**Small-molecule metabolites in cultured mouse peritoneal macrophages**

Peritoneal macrophages were taken from mice, purified and cultured overnight in dishes before they were lifted and extracted. Polar metabolites were measured by hydrophilic-interaction liquid chromatography with mass spectrometry in negative ion mode. These cells serve as the unfed baseline in a study of how macrophages rewire their metabolism after engulfing apoptotic cells, a process called efferocytosis.

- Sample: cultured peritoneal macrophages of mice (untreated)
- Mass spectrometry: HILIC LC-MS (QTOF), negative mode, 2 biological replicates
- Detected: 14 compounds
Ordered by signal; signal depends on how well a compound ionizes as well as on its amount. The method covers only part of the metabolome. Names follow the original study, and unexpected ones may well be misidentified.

Citric acid; Glutamic acid; Aspartic acid; Oleic acid; ADP; ATP; Glutamine; Hypoxanthine; Hexose; Xanthine; Lysine; Acetoacetyl-CoA; Lactic acid; Glyceraldehyde 3-phosphate.

The strongest signals come from the TCA-cycle intermediate citrate, the amino acids glutamate and aspartate, the fatty acid oleate and the adenine nucleotides. ADP gives a stronger signal than ATP, which may partly reflect ATP breakdown while the cells were lifted and extracted. Signal strength also depends on how well each compound ionizes, so lactate's weak signal does not necessarily mean it is scarce in these glycolytic cells.